# Heat shock 70 kDa protein (LOC100285374), Zea mays

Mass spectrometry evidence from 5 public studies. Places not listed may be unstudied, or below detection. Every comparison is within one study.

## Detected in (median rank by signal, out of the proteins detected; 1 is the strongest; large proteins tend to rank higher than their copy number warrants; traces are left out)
- root: no. 520 of 1600 (2 studies, 480 to 570)
- embryo: no. 600 of 1700 (1 study)
- root (Zea mays with Herbaspirillum seropedicae): no. 540 of 1000 (1 study)
- leaf: no. 650 of 1400 (2 studies, 470 to 830)
- callus: no. 990 of 1400 (1 study)

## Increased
- PEG osmotic stress vs control in sensitive line — leaves of popcorn maize seedlings of the osmotic-sensitive inbred line 1877-3 — 3× (n=3)

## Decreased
- callus induced from immature embryo (one month) vs immature embryo — callus induced in culture from immature zygotic embryos of maize Tuxpeño VS-535 vs immature zygotic embryos of maize Tuxpeño VS-535 — 1.6× (n=3)